**SULT1E1 Sulfotransferase 1E1, Bos taurus**

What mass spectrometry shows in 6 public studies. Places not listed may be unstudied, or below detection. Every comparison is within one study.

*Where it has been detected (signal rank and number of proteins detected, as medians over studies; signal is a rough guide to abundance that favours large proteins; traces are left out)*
blood serum  no. 110 of 400 (1 study)
endometrial epithelial cells  no. 380 of 1700 (1 study)
submandibular gland  no. 1800 of 3100 (1 study)

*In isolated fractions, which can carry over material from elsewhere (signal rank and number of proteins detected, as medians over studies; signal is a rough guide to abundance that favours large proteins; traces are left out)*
liver, membranes  no. 110 of 1000 (1 study)
blood serum, filter-retained particles  no. 220 of 1100 (1 study)

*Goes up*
small extracellular vesicles isolated by ultracentrifugation from foetal bovine serum; heat inactivation after EV depletion vs no heat inactivation: 2.5-fold (n=3)